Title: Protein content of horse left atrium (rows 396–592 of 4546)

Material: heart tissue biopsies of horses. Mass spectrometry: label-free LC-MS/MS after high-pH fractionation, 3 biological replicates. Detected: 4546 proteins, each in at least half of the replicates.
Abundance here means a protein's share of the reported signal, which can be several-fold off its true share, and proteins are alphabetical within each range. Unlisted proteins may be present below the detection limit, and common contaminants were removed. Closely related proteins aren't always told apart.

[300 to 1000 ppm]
septin 2 ("SEPT2") [ENSECAP00000015383]; acyl-CoA dehydrogenase family, member 10 (ACAD10) [ENSECAP00000011813]; acyl-CoA thioesterase 13 (ACOT13) [ENSECAP00000017684]; acyl-CoA synthetase medium-chain family member 5 (ACSM5) [ENSECAP00000022102]; Uncharacterized protein (ACTG1) [ENSECAP00000016124]; actinin, alpha 1 (ACTN1) [ENSECAP00000017987]; actinin, alpha 2 (ACTN2) [ENSECAP00000008555]; adenosine kinase (ADK) [ENSECAP00000006185]; afamin (AFM) [ENSECAP00000019964]; adenylate kinase 4 (AK4) [ENSECAP00000016009]; A kinase (PRKA) anchor protein 12 (AKAP12) [ENSECAP00000019559]; aldehyde dehydrogenase 5 family, member A1 (ALDH5A1) [ENSECAP00000018194]; apolipoprotein A-IV (APOA4) [ENSECAP00000003670]; apolipoprotein O (APOO) [ENSECAP00000011220]; ADP-ribosyltransferase 3 (ART3) [ENSECAP00000006036]; ATPase, Na+/K+ transporting, alpha 2 polypeptide (ATP1A2) [ENSECAP00000022652]; BCL2-like 13 (apoptosis facilitator) (BCL2L13) [ENSECAP00000008298]; biphenyl hydrolase-like (serine hydrolase) (BPHL) [ENSECAP00000010853]; Uncharacterized protein (C4A) [ENSECAP00000007506]; calreticulin (CALR) [ENSECAP00000006489]; Uncharacterized protein (CFB) [ENSECAP00000010339]; chloride intracellular channel 4 (CLIC4) [ENSECAP00000013987]; CAP-GLY domain containing linker protein 1 (CLIP1) [ENSECAP00000008133]; CNDP dipeptidase 2 (metallopeptidase M20 family) (CNDP2) [ENSECAP00000016602]; collagen, type VI, alpha 6 (COL6A6) [ENSECAP00000013988].
coenzyme Q5 homolog, methyltransferase (S. cerevisiae) (COQ5) [ENSECAP00000004398]; coenzyme Q6 monooxygenase (COQ6) [ENSECAP00000020826]; dystroglycan 1 (dystrophin-associated glycoprotein 1) (DAG1) [ENSECAP00000007588]; Uncharacterized protein (DARS) [ENSECAP00000021653]; dihydrolipoamide branched chain transacylase E2 (DBT) [ENSECAP00000019045]; dimethylarginine dimethylaminohydrolase 1 (DDAH1) [ENSECAP00000022557]; dynamin 1-like (DNM1L) [ENSECAP00000019701]; aspartyl aminopeptidase (DNPEP) [ENSECAP00000019350]; dysferlin (DYSF) [ENSECAP00000006578]; enoyl CoA hydratase domain containing 2 (ECHDC2) [ENSECAP00000011206]; eukaryotic translation elongation factor 1 delta (guanine nucleotide exchange protein) (EEF1D) [ENSECAP00000006156]; EH-domain containing 1 (EHD1) [ENSECAP00000009720]; EH-domain containing 4 (EHD4) [ENSECAP00000015087]; transcription elongation factor B (SIII), polypeptide 1 (15kDa, elongin C) (ELOC) [ENSECAP00000000044]; Uncharacterized protein (ENSECAG00000001810) [ENSECAP00000003057]; Uncharacterized protein (ENSECAG00000009756) [ENSECAP00000007897]; Uncharacterized protein (ENSECAG00000012586) [ENSECAP00000010451]; Uncharacterized protein (ENSECAG00000013915) [ENSECAP00000011789]; Uncharacterized protein (ENSECAG00000014197) [ENSECAP00000011839]; S-methyl-5-thioadenosine phosphorylase (ENSECAG00000014339) [ENSECAP00000012141]; 60S ribosomal protein L6 (ENSECAG00000017514) [ENSECAP00000015275]; erythrocyte membrane protein band 4.1-like 2 (EPB41L2) [ENSECAP00000011427]; glutamyl-prolyl-tRNA synthetase (EPRS) [ENSECAP00000003577]; ezrin (EZR) [ENSECAP00000016264]; coagulation factor II (thrombin) (F2) [ENSECAP00000009701].
family with sequence similarity 129, member A (FAM129A) [ENSECAP00000005629]; family with sequence similarity 162, member A (FAM162A) [ENSECAP00000017885]; fibrillin 1 (FBN1) [ENSECAP00000017556]; fermitin family member 2 (FERMT2) [ENSECAP00000018230]; phosphoribosylglycinamide formyltransferase, phosphoribosylglycinamide synthetase, phosphoribosylaminoimidazole synthetase (GART) [ENSECAP00000018111]; Equus caballus glucan (1,4-alpha-), branching enzyme 1 (GBE1), mRNA. (GBE1) [ENSECAP00000012223]; GDP dissociation inhibitor 2 (GDI2) [ENSECAP00000007179]; Glyoxalase domain-containing protein 4-like protein (GLOD4) [ENSECAP00000021943]; glycerol-3-phosphate dehydrogenase 2 (mitochondrial) (GPD2) [ENSECAP00000016240]; glutathione S-transferase mu 3 (brain) (GSTM3) [ENSECAP00000016893]; Equus caballus glycogen synthase 1 (muscle) (GYS1), mRNA. (GYS1) [ENSECAP00000019426]; Histone H3 (H3F3B) [ENSECAP00000014555]; hydroxyacylglutathione hydrolase (HAGH) [ENSECAP00000004460]; haloacid dehalogenase-like hydrolase domain containing 2 (HDHD2) [ENSECAP00000010465]; cat eye syndrome chromosome region, candidate 5 (HDHD5) [ENSECAP00000009462]; heterogeneous nuclear ribonucleoprotein U (scaffold attachment factor A) (HNRNPU) [ENSECAP00000005965]; hemopexin (HPX) [ENSECAP00000014242]; histidine rich calcium binding protein (HRC) [ENSECAP00000017501]; heat shock 70kDa protein 4 (HSPA4) [ENSECAP00000019150]; integrin-linked kinase (ILK) [ENSECAP00000005609]; IQ motif containing GTPase activating protein 1 (IQGAP1) [ENSECAP00000021701]; isochorismatase domain containing 2 (ISOC2) [ENSECAP00000013611]; integrin, alpha 7 (ITGA7) [ENSECAP00000009772]; integrin, beta 1 (fibronectin receptor, beta polypeptide, antigen CD29 includes MDF2, MSK12) (ITGB1) [ENSECAP00000020201]; kinesin family member 5B (KIF5B) [ENSECAP00000002287].
kelch-like family member 41 (KLHL41) [ENSECAP00000013427]; laminin, beta 1 (LAMB1) [ENSECAP00000007267]; leucine zipper-EF-hand containing transmembrane protein 1 (LETM1) [ENSECAP00000016246]; LIM domain containing preferred translocation partner in lipoma (LPP) [ENSECAP00000012368]; leukotriene A4 hydrolase (LTA4H) [ENSECAP00000007418]; ATP synthase F(0) complex subunit 8 (MT-ATP8) [P48663]; methylenetetrahydrofolate dehydrogenase (NADP+ dependent) 1, methenyltetrahydrofolate cyclohydrolase, formyltetrahydrofolate synthetase (MTHFD1) [ENSECAP00000014168]; myosin, heavy chain 3, skeletal muscle, embryonic (MYH3) [ENSECAP00000022720]; myosin, heavy chain 8, skeletal muscle, perinatal (MYH8) [ENSECAP00000020277]; apolipoprotein A-I binding protein (NAXE) [ENSECAP00000011785]; neutral cholesterol ester hydrolase 1 (NCEH1) [ENSECAP00000008069]; NADH dehydrogenase (ubiquinone) 1 beta subcomplex, 7, 18kDa (NDUFB7) [ENSECAP00000015242]; nipsnap homolog 3B (C. elegans) (NIPSNAP3B) [ENSECAP00000006145]; Natriuretic peptides A (NPPA) [P27104]; nebulin-related anchoring protein (NRAP) [ENSECAP00000019240]; NSFL1 (p97) cofactor (p47) (NSFL1C) [ENSECAP00000005062]; OCIA domain containing 1 (OCIAD1) [ENSECAP00000022547]; OCIA domain containing 2 (OCIAD2) [ENSECAP00000022528]; propionyl CoA carboxylase, alpha polypeptide (PCCA) [ENSECAP00000016549]; propionyl CoA carboxylase, beta polypeptide (PCCB) [ENSECAP00000016625]; 6-phosphofructo-2-kinase/fructose-2,6-biphosphatase 2 (PFKFB2) [ENSECAP00000008177]; phosphogluconate dehydrogenase (PGD) [ENSECAP00000017177]; Plasminogen Plasmin heavy chain A Plasmin light chain B (PLG) [ENSECAP00000006627]; plastin 3 (PLS3) [ENSECAP00000011250]; pyrophosphatase (inorganic) 1 (PPA1) [ENSECAP00000016423].
peptidylprolyl isomerase F (PPIF) [ENSECAP00000007049]; protein phosphatase 1, catalytic subunit, beta isozyme (PPP1CB) [ENSECAP00000013529]; protein phosphatase 1, regulatory subunit 3A (PPP1R3A) [ENSECAP00000020663]; Proteasome subunit alpha type (PSMA1) [ENSECAP00000021647]; proteasome (prosome, macropain) 26S subunit, ATPase, 4 (PSMC4) [ENSECAP00000012457]; prostaglandin E synthase 2 (PTGES2) [ENSECAP00000014368]; Uncharacterized protein (PTGR2) [ENSECAP00000010981]; Equus caballus ribosomal protein L18 (RPL18), mRNA. (RPL18) [ENSECAP00000019435]; ribosomal protein L3-like (RPL3L) [ENSECAP00000018221]; ribosomal protein L4 (RPL4) [ENSECAP00000020849]; Uncharacterized protein (RPL7) [ENSECAP00000003176]; ribosomal protein S27a (RPS27A) [ENSECAP00000016396]; ribosomal protein S9 (RPS9) [ENSECAP00000017862]; 40S ribosomal protein SA-like protein (RPSA) [ENSECAP00000011005]; Uncharacterized protein (RSU1) [ENSECAP00000014923]; SAMM50 sorting and assembly machinery component (SAMM50) [ENSECAP00000013685]; septin 7 (SEPT7L) [ENSECAP00000020433]; Leukocyte elastase inhibitor (SERPINB1) [ENSECAP00000008115]; serpin peptidase inhibitor, clade B (ovalbumin), member 6 (SERPINB6) [ENSECAP00000013929]; sarcoglycan, delta (35kDa dystrophin-associated glycoprotein) (SGCD) [ENSECAP00000013818]; solute carrier family 25 (aspartate/glutamate carrier), member 13 (SLC25A13) [ENSECAP00000012086]; Equus caballus solute carrier family 4, anion exchanger, member 1 (erythrocyte membrane protein band 3, Diego blood group) (SLC4A1), mRNA. (SLC4A1) [ENSECAP00000001508]; small muscle protein, X-linked (SMPX) [ENSECAP00000016496]; SET and MYND domain containing 1 (SMYD1) [ENSECAP00000014505]; sorbin and SH3 domain containing 1 (SORBS1) [ENSECAP00000017020].
spectrin, beta, erythrocytic (SPTB) [ENSECAP00000010291]; transaldolase 1 (TALDO1) [ENSECAP00000009479]; transforming growth factor, beta-induced, 68kDa (TGFBI) [ENSECAP00000018335]; tight junction protein 1 (TJP1) [ENSECAP00000018349]; talin 2 (TLN2) [ENSECAP00000019323]; tropomyosin 1 (alpha) (TPM1) [ENSECAP00000012696]; tumor protein, translationally-controlled 1 (TPT1) [ENSECAP00000015994]; thioredoxin domain containing 17 (TXNDC17) [ENSECAP00000022569]; Equus caballus thioredoxin reductase 1 (TXNRD1), mRNA. (TXNRD1) [ENSECAP00000014340]; Equus caballus ubiquitin carboxyl-terminal esterase L1 (ubiquitin thiolesterase) (UCHL1), mRNA. (UCHL1) [ENSECAP00000015992]; ubiquitin carboxyl-terminal esterase L3 (ubiquitin thiolesterase) (UCHL3) [ENSECAP00000021698]; Cytochrome b-c1 complex subunit 6 (UQCRH) [ENSECAP00000016610]; utrophin (UTRN) [ENSECAP00000018392]; Equus caballus xin actin-binding repeat containing 1 (XIRP1), mRNA. (XIRP1) [ENSECAP00000003188]; tyrosine 3-monooxygenase/tryptophan 5-monooxygenase activation protein, eta (YWHAH) [ENSECAP00000012341].

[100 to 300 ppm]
adiponectin, C1Q and collagen domain containing (ADIPOQ) [ENSECAP00000002024]; adenylosuccinate synthase like 1 (ADSSL1) [ENSECAP00000015306]; annexin A11 (ANXA11) [ENSECAP00000017433]; apolipoprotein H (beta-2-glycoprotein I) (APOH) [ENSECAP00000019727]; PPARGC1 and ESRR induced regulator, muscle 1 (C1orf170) [ENSECAP00000020382]; complement component 1, q subcomponent binding protein (C1QBP) [ENSECAP00000009567]; Carbonic anhydrase 3 (CA3) [P07450]; calpain, small subunit 1 (CAPNS1) [ENSECAP00000010340]; COP9 signalosome subunit 4 (COPS4) [ENSECAP00000013130]; coenzyme Q10 homolog A (S. cerevisiae) (COQ10A) [ENSECAP00000013563]; coenzyme Q7 homolog, ubiquinone (yeast) (COQ7) [ENSECAP00000019486]; carnitine palmitoyltransferase 1B (muscle) (CPT1B) [ENSECAP00000010542]; dynactin 1 (DCTN1) [ENSECAP00000005483]; dynactin 2 (p50) (DCTN2) [ENSECAP00000020082]; diablo, IAP-binding mitochondrial protein (DIABLO) [ENSECAP00000017797]; dystrobrevin, alpha (DTNA) [ENSECAP00000018941]; EH-domain containing 3 (EHD3) [ENSECAP00000012974]; eukaryotic translation initiation factor 4A2 (EIF4A2) [ENSECAP00000019166].
paralemmin 2 (ENSECAG00000010552) [ENSECAP00000022977]; glutaryl-CoA dehydrogenase (GCDH) [ENSECAP00000010536]; guanine nucleotide binding protein (G protein), beta polypeptide 1 (GNB1) [ENSECAP00000019413]; glutathione S-transferase zeta 1 (GSTZ1) [ENSECAP00000009268]; Histone H2A (HIST2H2AA4) [ENSECAP00000005950]; 4-hydroxy-2-oxoglutarate aldolase 1 (HOGA1) [ENSECAP00000006819]; isocitrate dehydrogenase 1 (NADP+), soluble (IDH1) [ENSECAP00000010194]; kininogen 1 (KNG1) [ENSECAP00000012466]; laminin, beta 2 (laminin S) (LAMB2) [ENSECAP00000019891]; lysocardiolipin acyltransferase 1 (LCLAT1) [ENSECAP00000021952]; macrophage migration inhibitory factor (glycosylation-inhibiting factor) (MIF) [ENSECAP00000010567]; mercaptopyruvate sulfurtransferase (MPST) [ENSECAP00000006750]; methylmalonyl CoA mutase (MUT) [ENSECAP00000006109]; myosin light chain kinase 3 (MYLK3) [ENSECAP00000006853]; Uncharacterized protein (MYOM3) [ENSECAP00000018856]; nucleolin (NCL) [ENSECAP00000019598]; NADH dehydrogenase (ubiquinone) 1, alpha/beta subcomplex, 1, 8kDa (NDUFAB1) [ENSECAP00000008698]; nidogen 1 (NID1) [ENSECAP00000014454].
oxoglutarate dehydrogenase-like (OGDHL) [ENSECAP00000004752]; poly(A) binding protein, cytoplasmic 4 (inducible form) (PABPC4) [ENSECAP00000007727]; Equus caballus poly(rC) binding protein 1 (PCBP1), mRNA. (PCBP1) [ENSECAP00000001771]; protein disulfide isomerase family A, member 6 (PDIA6) [ENSECAP00000020399]; phosphoglycerate mutase family member 4 (PGAM4) [ENSECAP00000008720]; phosphoglucomutase 5 (PGM5) [ENSECAP00000008759]; protein phosphatase 1, regulatory subunit 12B (PPP1R12B) [ENSECAP00000020666]; proteasome (prosome, macropain) subunit, alpha type, 6 (PSMA6) [ENSECAP00000019847]; proteasome (prosome, macropain) 26S subunit, ATPase, 2 (PSMC2) [ENSECAP00000014588]; proteasome (prosome, macropain) 26S subunit, ATPase, 3 (PSMC3) [ENSECAP00000022376]; 26S protease regulatory subunit 8-like protein (PSMC5) [ENSECAP00000020819]; quinoid dihydropteridine reductase (QDPR) [ENSECAP00000003989]; ribosomal protein S7 (RPS7) [ENSECAP00000017788]; ribosomal protein S8 (RPS8) [ENSECAP00000012814]; Equus caballus S100 calcium binding protein A10 (S100A10), mRNA. (S100A10) [ENSECAP00000016875]; saccharopine dehydrogenase (putative) (SCCPDH) [ENSECAP00000018599]; syntrophin, alpha 1 (SNTA1) [ENSECAP00000018367]; transgelin 2 (TAGLN2) [ENSECAP00000008091].
tubulin, beta 2B class IIb (TUBB2B) [ENSECAP00000000374]; VAMP (vesicle-associated membrane protein)-associated protein B and C (VAPB) [ENSECAP00000011107]; zinc binding alcohol dehydrogenase domain containing 2 (ZADH2) [ENSECAP00000001971].